# TCDM_03848 Uncharacterized protein, Trypanosoma cruzi

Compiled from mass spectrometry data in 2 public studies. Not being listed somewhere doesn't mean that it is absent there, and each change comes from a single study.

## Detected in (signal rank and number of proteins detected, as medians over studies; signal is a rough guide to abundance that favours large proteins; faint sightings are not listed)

• cultured cells	no. 1800 of 3400 (2 studies, 1700 to 1900)

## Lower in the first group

• Trypanosoma cruzi Sylvio X10 amastigotes purified from infected H9-C2 cardiomyocyte cultures vs Trypanosoma cruzi Sylvio X10 epimastigotes from axenic culture | amastigotes vs epimastigotes | 2.6-fold (n=4)
• Trypanosoma cruzi Sylvio X10 cell culture-derived trypomastigotes from infected H9-C2 cardiomyocyte cultures vs Trypanosoma cruzi Sylvio X10 epimastigotes from axenic culture | cell-derived trypomastigotes vs epimastigotes | 2.1-fold (n=4)